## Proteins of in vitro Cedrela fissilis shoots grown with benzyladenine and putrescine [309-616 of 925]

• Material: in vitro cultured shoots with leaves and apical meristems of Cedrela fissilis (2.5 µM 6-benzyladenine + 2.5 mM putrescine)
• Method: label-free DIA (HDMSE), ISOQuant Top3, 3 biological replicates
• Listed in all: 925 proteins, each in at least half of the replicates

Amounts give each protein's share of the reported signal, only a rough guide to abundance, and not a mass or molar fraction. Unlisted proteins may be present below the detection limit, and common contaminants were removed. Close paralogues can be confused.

Rank,Gene or accession,Description,Amount (%)
309,Ce_fissilis.017165.1,Flowering locus K homology domain,0.11
310,Ce_fissilis.010160.2,Uncharacterized protein OsI_027940,0.11
311,Ce_fissilis.013959.1,Tubulin beta-4 chain,0.1
312,Ce_fissilis.002384.1,"Peptidyl-prolyl cis-trans isomerase FKBP16-3, chloroplastic",0.1
313,Ce_fissilis.002002.1,"Uncharacterized protein At1g32220, chloroplastic",0.1
314,Ce_fissilis.006288.1,Protein transport protein SEC13 homolog B,0.1
315,Ce_fissilis.016026.1,,0.1
316,Ce_fissilis.014104.1,"Photosystem II 10 kDa polypeptide, chloroplastic",0.1
317,Ce_fissilis.017631.1,"3-isopropylmalate dehydrogenase, chloroplastic",0.1
318,Ce_fissilis.000921.1,Expansin-A8,0.1
319,Ce_fissilis.000498.1,"2-methylacyl-CoA dehydrogenase, mitochondrial",0.1
320,Ce_fissilis.013763.1,"Fructose-bisphosphate aldolase 3, chloroplastic",0.1
321,Ce_fissilis.000008.1,"Chlorophyll a-b binding protein 3, chloroplastic",0.1
322,Ce_fissilis.015659.1,Peroxidase 4,0.1
323,Ce_fissilis.005482.1,"ATP synthase subunit delta', mitochondrial",0.1
324,Ce_fissilis.000462.1,"Mitochondrial phosphate carrier protein 3, mitochondrial",0.1
325,Ce_fissilis.004297.2,(+)-neomenthol dehydrogenase,0.099
326,Ce_fissilis.014540.1,Ras-related protein RABB1c,0.099
327,Ce_fissilis.003917.1,Quinone oxidoreductase PIG3,0.098
328,Ce_fissilis.008583.1,Peroxidase 53,0.098
329,Ce_fissilis.012774.2,Probable polygalacturonase,0.098
330,Ce_fissilis.009742.1,"Peptidyl-prolyl cis-trans isomerase CYP38, chloroplastic",0.097
331,Ce_fissilis.000573.2,Pro-hevein,0.097
332,Ce_fissilis.007218.1,Kunitz trypsin inhibitor 2,0.096
333,Ce_fissilis.001833.1,"Chaperonin 60 subunit beta 1, chloroplastic",0.096
334,Ce_fissilis.009686.1,"Chlorophyll a-b binding protein, chloroplastic",0.096
335,Ce_fissilis.006659.1,Rieske (2Fe-2S) domain-containing protein,0.095
336,Ce_fissilis.014143.1,"Porphobilinogen deaminase, chloroplastic",0.095
337,Ce_fissilis.001171.1,Peptide methionine sulfoxide reductase B5,0.095
338,Ce_fissilis.016477.2,UBP1-associated protein 2C,0.095
339,Ce_fissilis.003326.2,Polygalacturonase inhibitor,0.095
340,Ce_fissilis.017834.2,Bifunctional epoxide hydrolase 2,0.094
341,Ce_fissilis.018321.1,"50S ribosomal protein L12-1, chloroplastic",0.094
342,Ce_fissilis.013864.1,Probable 2-oxoglutarate-dependent dioxygenase DIN11,0.094
343,Ce_fissilis.014405.1,"Plastocyanin A, chloroplastic",0.094
344,Ce_fissilis.008692.1,"Rhodanese-like domain-containing protein 9, chloroplastic",0.094
345,Ce_fissilis.002370.1,"ATP-dependent zinc metalloprotease FTSH 2, chloroplastic",0.094
346,Ce_fissilis.012008.1,Exo-poly-alpha-D-galacturonosidase,0.093
347,Ce_fissilis.002481.1,"NADH dehydrogenase [ubiquinone] iron-sulfur protein 7, mitochondrial",0.093
348,Ce_fissilis.004379.1,Cysteine-rich repeat secretory protein 38,0.092
349,Ce_fissilis.000985.1,Expansin-A1,0.092
350,Ce_fissilis.016893.1,Probable UDP-arabinopyranose mutase 1,0.092
351,Ce_fissilis.001953.1,"PsbP domain-containing protein 6, chloroplastic",0.092
352,Ce_fissilis.009745.1,Cinnamyl alcohol dehydrogenase 1,0.091
353,Ce_fissilis.001167.2,"Thylakoid lumenal 15 kDa protein 1, chloroplastic",0.091
354,Ce_fissilis.015581.1,"Plastid lipid-associated protein 3, chloroplastic",0.09
355,Ce_fissilis.017980.1,Proteasome subunit beta type-5-B,0.089
356,Ce_fissilis.002484.1,Tubulin beta-3 chain,0.089
357,Ce_fissilis.012165.1,"ATP-dependent Clp protease proteolytic subunit 5, chloroplastic",0.088
358,Ce_fissilis.014972.1,"Malate dehydrogenase, glyoxysomal",0.088
359,Ce_fissilis.016546.1,Lamin-like protein,0.088
360,Ce_fissilis.014480.1,Peptide methionine sulfoxide reductase,0.088
361,Ce_fissilis.013635.2,Glutathione hydrolase 1,0.088
362,Ce_fissilis.015941.1,"Single-stranded DNA-binding protein WHY1, chloroplastic",0.088
363,Ce_fissilis.015248.1,"Chlorophyll a-b binding protein CP29.2, chloroplastic",0.088
364,Ce_fissilis.006549.1,Elicitor-responsive protein 3,0.087
365,Ce_fissilis.017136.1,"Arginine biosynthesis bifunctional protein ArgJ, chloroplastic",0.087
366,Ce_fissilis.018166.1,"CBS domain-containing protein CBSX3, mitochondrial",0.086
367,Ce_fissilis.004398.1,Ubiquitin receptor RAD23c,0.086
368,Ce_fissilis.018219.2,2-alkenal reductase (NADP(+)-dependent),0.086
369,Ce_fissilis.006732.1,"Glutathione S-transferase DHAR3, chloroplastic",0.086
370,Ce_fissilis.014612.1,Polyadenylate-binding protein RBP45B,0.085
371,Ce_fissilis.018214.2,Serine carboxypeptidase-like 46,0.085
372,Ce_fissilis.007184.1,Eukaryotic translation initiation factor 6-2,0.085
373,Ce_fissilis.009396.1,Ubiquitin domain-containing protein DSK2b,0.084
374,Ce_fissilis.016008.2,NAP1-related protein 2,0.084
375,Ce_fissilis.016182.1,Tropinone reductase homolog At2g29360,0.084
376,Ce_fissilis.007805.1,"Nucleoside diphosphate kinase 2, chloroplastic",0.083
377,Ce_fissilis.008343.1,Adenylylsulfatase HINT1,0.083
378,Ce_fissilis.007257.1,Alpha carbonic anhydrase 7,0.082
379,Ce_fissilis.002939.2,"Peptide methionine sulfoxide reductase B2, chloroplastic",0.082
380,Ce_fissilis.018728.1,Thioredoxin-like protein CXXS1,0.082
381,Ce_fissilis.010874.2,Ras-related protein RABA4d,0.081
382,Ce_fissilis.002699.1,L-ascorbate oxidase homolog,0.081
383,Ce_fissilis.000745.2,Alpha-galactosidase 1,0.081
384,Ce_fissilis.014022.1,Succinate--CoA ligase,0.079
385,Ce_fissilis.003492.1,PI-PLC X domain-containing protein At5g67130,0.079
386,Ce_fissilis.014796.1,"Succinate dehydrogenase subunit 5, mitochondrial",0.079
387,Ce_fissilis.008156.1,"Glutamine synthetase leaf isozyme, chloroplastic",0.078
388,Ce_fissilis.017207.1,Early nodulin-like protein 1,0.078
389,Ce_fissilis.005602.1,Beta carbonic anhydrase 4,0.078
390,Ce_fissilis.002366.1,ACT domain-containing protein ACR12,0.078
391,Ce_fissilis.010015.1,Probable pyridoxal 5'-phosphate synthase subunit PDX2,0.078
392,Ce_fissilis.006754.1,Tropinone reductase-like 1,0.078
393,Ce_fissilis.015598.1,Heat shock 70 kDa protein,0.077
394,Ce_fissilis.018513.1,"Ribulose bisphosphate carboxylase/oxygenase activase 1, chloroplastic",0.077
395,Ce_fissilis.018333.1,2-alkenal reductase (NADP(+)-dependent),0.077
396,Ce_fissilis.014222.2,"Stromal 70 kDa heat shock-related protein, chloroplastic",0.076
397,Ce_fissilis.011918.1,Cathepsin B-like protease 2,0.076
398,Ce_fissilis.011070.2,"RNA-binding protein CP29B, chloroplastic",0.076
399,Ce_fissilis.014710.1,Probable nitronate monooxygenase,0.076
400,Ce_fissilis.011090.1,"Protein FATTY ACID EXPORT 2, chloroplastic",0.075
401,Ce_fissilis.011671.1,Profilin-2,0.074
402,Ce_fissilis.014997.1,Tubulin beta-2 chain,0.074
403,Ce_fissilis.015887.1,Ras-related protein RABA2a,0.074
404,Ce_fissilis.011703.1,Serine--glyoxylate aminotransferase,0.074
405,Ce_fissilis.011448.1,Polyadenylate-binding protein RBP45A,0.074
406,Ce_fissilis.013842.1,"Red chlorophyll catabolite reductase, chloroplastic",0.074
407,Ce_fissilis.013094.1,Probable steroid-binding protein 3,0.074
408,Ce_fissilis.016477.1,UBP1-associated protein 2C,0.074
409,Ce_fissilis.012710.1,Peroxiredoxin-2,0.073
410,Ce_fissilis.011909.2,"Glutamate-1-semialdehyde 2,1-aminomutase, chloroplastic",0.073
411,Ce_fissilis.016050.1,"Glycine cleavage system H protein, mitochondrial",0.073
412,Ce_fissilis.018430.1,Protein disulfide-isomerase,0.073
413,Ce_fissilis.018053.1,Ribokinase,0.073
414,Ce_fissilis.007214.1,Beta-galactosidase 9,0.073
415,Ce_fissilis.013077.1,Aspartic proteinase A1,0.072
416,Ce_fissilis.015098.1,"ATP synthase delta chain, chloroplastic",0.072
417,Ce_fissilis.006997.1,Tubulin beta-1 chain,0.072
418,Ce_fissilis.009610.1,Alpha-mannosidase At3g26720,0.072
419,Ce_fissilis.015954.2,"Gamma carbonic anhydrase-like 1, mitochondrial",0.072
420,Ce_fissilis.000392.1,Putative glucose-6-phosphate 1-epimerase,0.072
421,Ce_fissilis.010887.3,Aspartyl protease family protein At5g10770,0.072
422,Ce_fissilis.015185.1,PITH domain-containing protein At3g04780,0.071
423,Ce_fissilis.007317.1,Lysosomal Pro-X carboxypeptidase,0.071
424,Ce_fissilis.005901.1,Putative methyltransferase DDB_G0268948,0.071
425,Ce_fissilis.004594.1,Chloroplastic lipocalin,0.071
426,Ce_fissilis.007056.1,Profilin-4,0.071
427,Ce_fissilis.014335.1,Ubiquitin-conjugating enzyme E2-17 kDa,0.071
428,Ce_fissilis.015819.3,Uncharacterized protein At4g06744,0.071
429,Ce_fissilis.007320.1,Catalase isozyme 3,0.071
430,Ce_fissilis.014676.1,"Pyruvate dehydrogenase E1 component subunit beta-3, chloroplastic",0.071
431,Ce_fissilis.011103.1,Expansin-like A1,0.07
432,Ce_fissilis.005782.2,"Protein TIC 40, chloroplastic",0.07
433,Ce_fissilis.014799.1,Actin,0.07
434,Ce_fissilis.004964.1,Tol-Pal system protein TolB,0.07
435,Ce_fissilis.018656.1,"Aspartate aminotransferase, cytoplasmic",0.069
436,Ce_fissilis.003525.1,Ras-related protein RABD2a,0.069
437,Ce_fissilis.009906.2,UTP--glucose-1-phosphate uridylyltransferase,0.069
438,Ce_fissilis.018735.1,Thioredoxin reductase 2,0.068
439,Ce_fissilis.004061.1,"Malate dehydrogenase, glyoxysomal",0.068
440,Ce_fissilis.006369.1,Cysteine protease RD19A,0.068
441,Ce_fissilis.012369.1,Glutamate--glyoxylate aminotransferase 2,0.068
442,Ce_fissilis.001312.1,Aldehyde dehydrogenase family 7 member B4,0.068
443,Ce_fissilis.018233.1,"Diaminopimelate epimerase, chloroplastic",0.068
444,Ce_fissilis.015110.1,Cytochrome b5 isoform E,0.068
445,Ce_fissilis.009576.1,"Protein CURVATURE THYLAKOID 1D, chloroplastic",0.067
446,Ce_fissilis.013799.1,Major allergen Pru ar 1,0.067
447,Ce_fissilis.018570.1,Small nuclear ribonucleoprotein-associated protein B',0.067
448,Ce_fissilis.001053.1,Early nodulin-like protein 2,0.067
449,Ce_fissilis.007876.3,"Protein SUPPRESSOR OF QUENCHING 1, chloroplastic",0.066
450,Ce_fissilis.013029.1,Chitinase 4,0.066
451,Ce_fissilis.004398.2,Ubiquitin receptor RAD23c,0.065
452,Ce_fissilis.013227.1,Polyadenylate-binding protein 2,0.065
453,Ce_fissilis.015745.1,DUF642 domain-containing protein,0.065
454,Ce_fissilis.015895.1,Uncharacterized protein ycf39,0.065
455,Ce_fissilis.016012.1,"Glyceraldehyde-3-phosphate dehydrogenase, cytosolic",0.065
456,Ce_fissilis.006337.1,Ras-related protein RABD2a,0.065
457,Ce_fissilis.001892.1,"Glycerate dehydrogenase HPR, peroxisomal",0.065
458,Ce_fissilis.003800.3,"Photosystem I reaction center subunit III, chloroplastic",0.064
459,Ce_fissilis.006370.1,Cysteine proteinase 15A,0.064
460,Ce_fissilis.009832.1,"Thiosulfate/3-mercaptopyruvate sulfurtransferase 1, mitochondrial",0.064
461,Ce_fissilis.002130.1,Far upstream element-binding protein 1,0.064
462,Ce_fissilis.017714.1,"Succinate-semialdehyde dehydrogenase, mitochondrial",0.063
463,Ce_fissilis.011909.1,"Glutamate-1-semialdehyde 2,1-aminomutase, chloroplastic",0.063
464,Ce_fissilis.008042.1,5'-methylthioadenosine/S-adenosylhomocysteine nucleosidase 1,0.063
465,Ce_fissilis.000798.1,Cinnamoyl-CoA reductase 1,0.063
466,Ce_fissilis.009068.1,Uncharacterized protein At4g28440,0.062
467,Ce_fissilis.015096.1,Peroxidase 15,0.061
468,Ce_fissilis.000840.1,Acetylornithine deacetylase,0.061
469,Ce_fissilis.009689.2,Ras-related protein RABB1b,0.061
470,Ce_fissilis.017763.1,"L-ascorbate peroxidase, cytosolic",0.061
471,Ce_fissilis.002231.1,hypothetical protein EZV62_013045,0.061
472,Ce_fissilis.009827.2,Tropinone reductase-like 1,0.06
473,Ce_fissilis.001287.1,"Glucan endo-1,3-beta-glucosidase 4",0.06
474,Ce_fissilis.000218.1,NADH-ubiquinone oxidoreductase 20.9 kDa subunit,0.06
475,Ce_fissilis.013114.2,Uncharacterized protein At5g48480,0.06
476,Ce_fissilis.016370.1,"10 kDa chaperonin 1, chloroplastic",0.06
477,Ce_fissilis.011572.1,"Dihydrolipoyllysine-residue acetyltransferase component 4 of pyruvate dehydrogenase complex, chloroplastic",0.06
478,Ce_fissilis.007298.1,"Uncharacterized protein At2g34460, chloroplastic",0.06
479,Ce_fissilis.006751.1,Alpha-L-arabinofuranosidase 1,0.06
480,Ce_fissilis.016601.1,"Glucose-6-phosphate isomerase 1, chloroplastic",0.06
481,Ce_fissilis.001130.2,"Fructose-bisphosphate aldolase, cytoplasmic isozyme 1",0.059
482,Ce_fissilis.003179.1,Serine carboxypeptidase II-3,0.059
483,Ce_fissilis.016174.1,"3-oxoacyl-[acyl-carrier-protein] synthase I, chloroplastic",0.059
484,Ce_fissilis.015695.1,GDSL esterase/lipase At4g01130,0.059
485,Ce_fissilis.003122.1,"4-hydroxy-tetrahydrodipicolinate synthase, chloroplastic",0.059
486,Ce_fissilis.005583.2,"Biotin carboxyl carrier protein of acetyl-CoA carboxylase 1, chloroplastic",0.059
487,Ce_fissilis.003393.1,Biotin carboxyl carrier protein of acetyl-CoA carboxylase,0.059
488,Ce_fissilis.009213.1,Protein EXORDIUM-like 2,0.059
489,Ce_fissilis.002694.1,60S acidic ribosomal protein P0-1,0.058
490,Ce_fissilis.001253.1,Peptide-N4-(N-acetyl-beta-glucosaminyl)asparagine amidase A,0.058
491,Ce_fissilis.010244.1,Lactoylglutathione lyase,0.058
492,Ce_fissilis.010088.1,GDSL esterase/lipase At5g45920,0.057
493,Ce_fissilis.003137.2,Hydroxyacylglutathione hydrolase cytoplasmic,0.057
494,Ce_fissilis.005711.2,"Protease Do-like 1, chloroplastic",0.057
495,Ce_fissilis.018305.1,"Protein of unknown function, DUF642",0.057
496,Ce_fissilis.013598.1,"D-3-phosphoglycerate dehydrogenase 1, chloroplastic",0.057
497,Ce_fissilis.009079.1,"3-ketoacyl-CoA thiolase 2, peroxisomal",0.057
498,Ce_fissilis.010970.2,Elongation factor 1-delta,0.057
499,Ce_fissilis.017308.1,"Peptidyl-prolyl cis-trans isomerase CYP37, chloroplastic",0.057
500,Ce_fissilis.003483.1,Basic endochitinase A,0.056
501,Ce_fissilis.016645.1,"30S ribosomal protein S1, chloroplastic",0.056
502,Ce_fissilis.018396.1,Serine carboxypeptidase-like 29,0.056
503,Ce_fissilis.000239.3,Eukaryotic translation initiation factor 3 subunit K,0.055
504,Ce_fissilis.017116.2,Protein MAINTENANCE OF PSII UNDER HIGH LIGHT 1,0.055
505,Ce_fissilis.011776.1,Glutelin type-D 1,0.055
506,Ce_fissilis.016181.3,Tropinone reductase homolog At2g29170,0.054
507,Ce_fissilis.002001.1,"Glutathione reductase, cytosolic",0.054
508,Ce_fissilis.015180.1,Inositol monophosphatase,0.054
509,Ce_fissilis.008052.1,"Cell division protein FtsZ homolog 1, chloroplastic",0.054
510,Ce_fissilis.008921.1,Late embryogenesis abundant protein Lea14-A,0.054
511,Ce_fissilis.004365.1,Hypersensitive-induced response protein-like protein 1,0.054
512,Ce_fissilis.000916.1,"Thylakoid lumenal 29 kDa protein, chloroplastic",0.054
513,Ce_fissilis.016336.2,"Uncharacterized protein At2g39795, mitochondrial",0.053
514,Ce_fissilis.006464.1,Cysteine proteinase RD21A,0.053
515,Ce_fissilis.002416.1,Alcohol dehydrogenase class-3,0.053
516,Ce_fissilis.014020.1,Probable bifunctional methylthioribulose-1-phosphate dehydratase/enolase-phosphatase E1,0.053
517,Ce_fissilis.015284.1,Glutelin type-A 2,0.053
518,Ce_fissilis.004026.1,"Glucan endo-1,3-beta-glucosidase 13",0.052
519,Ce_fissilis.002863.1,Germin-like protein subfamily 1 member 13,0.052
520,Ce_fissilis.006579.1,Coatomer subunit delta,0.052
521,Ce_fissilis.003527.1,Expansin-A4,0.052
522,Ce_fissilis.017223.1,"L-3-cyanoalanine synthase 1, mitochondrial",0.052
523,Ce_fissilis.002804.1,Gamma-interferon-responsive lysosomal thiol protein,0.052
524,Ce_fissilis.013981.1,Mitochondrial outer membrane protein porin 2,0.051
525,Ce_fissilis.011506.1,ferredoxin-related,0.051
526,Ce_fissilis.017019.1,14-3-3-like protein,0.051
527,Ce_fissilis.011004.1,UDP-glucose 4-epimerase GEPI48,0.051
528,Ce_fissilis.008553.1,Aspartyl protease family protein At5g10770,0.05
529,Ce_fissilis.003890.1,Translocon-associated protein subunit alpha,0.05
530,Ce_fissilis.016894.1,Probable UDP-arabinopyranose mutase 2,0.05
531,Ce_fissilis.001130.1,"Fructose-bisphosphate aldolase, cytoplasmic isozyme 1",0.05
532,Ce_fissilis.010352.1,Protein of unknown function (DUF674),0.05
533,Ce_fissilis.012654.1,Heterogeneous nuclear ribonucleoprotein 1,0.05
534,Ce_fissilis.014539.1,Aspartyl protease family protein 1,0.05
535,Ce_fissilis.018191.1,Putative 4-hydroxy-4-methyl-2-oxoglutarate aldolase 3,0.05
536,Ce_fissilis.016958.1,Protein-L-isoaspartate O-methyltransferase 1,0.049
537,Ce_fissilis.017007.1,Thylakoid membrane protein slr0575,0.049
538,Ce_fissilis.001100.1,Dirigent protein 19,0.049
539,Ce_fissilis.005099.1,"Acetylglutamate kinase, chloroplastic",0.049
540,Ce_fissilis.011997.1,"PsbP-like protein 1, chloroplastic",0.049
541,Ce_fissilis.014380.1,Ras-related protein RABD1,0.049
542,Ce_fissilis.017776.1,Octicosapeptide/Phox/Bem1p family protein,0.048
543,Ce_fissilis.000738.1,Plasma membrane-associated cation-binding protein 1,0.048
544,Ce_fissilis.017700.3,Major allergen Pru ar 1,0.048
545,Ce_fissilis.018852.1,"PsbP domain-containing protein 1, chloroplastic",0.048
546,Ce_fissilis.002047.1,Probable nucleoredoxin 1,0.048
547,Ce_fissilis.001585.1,"29 kDa ribonucleoprotein A, chloroplastic",0.048
548,Ce_fissilis.015785.1,"Fe-S cluster assembly factor HCF101, chloroplastic",0.048
549,Ce_fissilis.014181.1,Polyadenylate-binding protein 8,0.048
550,Ce_fissilis.011818.1,Thaumatin-like protein 1,0.047
551,Ce_fissilis.004767.1,Major allergen Pru av 1,0.047
552,Ce_fissilis.006124.1,,0.047
553,Ce_fissilis.010874.4,Ras-related protein RABA1c,0.047
554,Ce_fissilis.004112.2,Guanine nucleotide-binding protein subunit beta-like protein,0.047
555,Ce_fissilis.018746.1,"Adenylosuccinate synthetase 2, chloroplastic",0.047
556,Ce_fissilis.002887.1,L-galactose dehydrogenase,0.047
557,Ce_fissilis.014152.1,Aldose 1-epimerase,0.047
558,Ce_fissilis.015290.1,"3-hydroxyisobutyryl-CoA hydrolase-like protein 3, mitochondrial",0.046
559,Ce_fissilis.003057.1,Serine carboxypeptidase-like 25,0.046
560,Ce_fissilis.009793.1,ADP-ribosylation factor 1,0.046
561,Ce_fissilis.000440.1,"Thioredoxin M-type, chloroplastic",0.046
562,Ce_fissilis.014176.1,"Peptide methionine sulfoxide reductase A4, chloroplastic",0.046
563,Ce_fissilis.010582.1,Ras-related protein RABA1f,0.046
564,Ce_fissilis.000595.1,Probable carboxylesterase 8,0.046
565,Ce_fissilis.016326.1,5'-nucleotidase SurE,0.045
566,Ce_fissilis.003765.1,Bark storage protein A,0.045
567,Ce_fissilis.006480.1,Heat shock cognate protein 80,0.045
568,Ce_fissilis.014569.1,2-alkenal reductase (NADP(+)-dependent),0.045
569,Ce_fissilis.016925.1,Inosine-5'-monophosphate dehydrogenase 2,0.045
570,Ce_fissilis.013013.1,,0.045
571,Ce_fissilis.002414.1,Alcohol dehydrogenase 2,0.045
572,Ce_fissilis.014783.1,"2-oxoisovalerate dehydrogenase subunit beta 1, mitochondrial",0.045
573,Ce_fissilis.018337.1,EEF1A lysine methyltransferase 2,0.045
574,Ce_fissilis.009290.1,Elongation factor 1-alpha,0.045
575,Ce_fissilis.003222.1,Splicing factor 3B subunit 4,0.045
576,Ce_fissilis.009153.1,Aspartate-semialdehyde dehydrogenase,0.044
577,Ce_fissilis.000198.1,Monocopper oxidase-like protein SKS1,0.044
578,Ce_fissilis.004017.1,Ras-related protein Rab7,0.044
579,Ce_fissilis.002700.1,L-ascorbate oxidase homolog,0.044
580,Ce_fissilis.004271.1,Aldehyde oxidase GLOX1,0.044
581,Ce_fissilis.019038.1,Peroxidase 4,0.044
582,Ce_fissilis.016813.1,"Gamma carbonic anhydrase 1, mitochondrial",0.044
583,Ce_fissilis.014757.1,Isocitrate dehydrogenase,0.044
584,Ce_fissilis.004152.1,Tropinone reductase-like 3,0.044
585,Ce_fissilis.015542.1,"Phospholipid hydroperoxide glutathione peroxidase 1, chloroplastic",0.044
586,Ce_fissilis.014995.2,Tubulin beta-1 chain,0.043
587,Ce_fissilis.010053.1,Aspartic proteinase nepenthesin-1,0.043
588,Ce_fissilis.015394.1,Profilin,0.043
589,Ce_fissilis.001984.1,"NADH dehydrogenase [ubiquinone] iron-sulfur protein 1, mitochondrial",0.043
590,Ce_fissilis.003624.1,PITH domain-containing protein 1,0.043
591,Ce_fissilis.005821.1,Cysteine synthase,0.042
592,Ce_fissilis.015731.1,Ureidoglycolate hydrolase,0.042
593,Ce_fissilis.016667.1,"Phosphoglycerate kinase, cytosolic",0.042
594,Ce_fissilis.018467.1,Mitochondrial uncoupling protein 1,0.042
595,Ce_fissilis.018219.1,2-alkenal reductase (NADP(+)-dependent),0.042
596,Ce_fissilis.015290.2,"3-hydroxyisobutyryl-CoA hydrolase-like protein 3, mitochondrial",0.042
597,Ce_fissilis.011054.1,Probable beta-D-xylosidase 5,0.042
598,Ce_fissilis.003226.1,"Ketol-acid reductoisomerase, chloroplastic",0.042
599,Ce_fissilis.002544.1,"Photosynthetic NDH subunit of lumenal location 4, chloroplastic",0.041
600,Ce_fissilis.005225.2,Metallo-hydrolase/oxidoreductase superfamily protein,0.041
601,Ce_fissilis.014837.1,"Protochlorophyllide reductase, chloroplastic",0.041
602,Ce_fissilis.015356.1,Chloroplast envelope quinone oxidoreductase homolog,0.041
603,Ce_fissilis.018517.1,"1-deoxy-D-xylulose 5-phosphate reductoisomerase, chloroplastic",0.041
604,Ce_fissilis.018290.1,Probable pyridoxal 5'-phosphate synthase subunit PDX1,0.041
605,Ce_fissilis.001875.1,Thioredoxin H2,0.041
606,Ce_fissilis.003027.1,Aspartic proteinase A1,0.041
607,Ce_fissilis.016893.2,Probable UDP-arabinopyranose mutase 2,0.041
608,Ce_fissilis.017454.1,Protein disulfide isomerase-like 1-4,0.04
609,Ce_fissilis.014551.1,Cysteine-rich repeat secretory protein 38,0.04
610,Ce_fissilis.013176.1,L-lactate dehydrogenase A,0.04
611,Ce_fissilis.001903.1,5-methyltetrahydropteroyltriglutamate--homocysteine methyltransferase 1,0.04
612,Ce_fissilis.008604.1,Acyl-protein thioesterase 2,0.04
613,Ce_fissilis.009651.1,"Cysteine synthase, chloroplastic/chromoplastic",0.04
614,Ce_fissilis.004297.1,(+)-neomenthol dehydrogenase,0.04
615,Ce_fissilis.018164.1,Cyclase-like protein 2,0.04
616,Ce_fissilis.006611.2,"Uncharacterized protein At4g13200, chloroplastic",0.04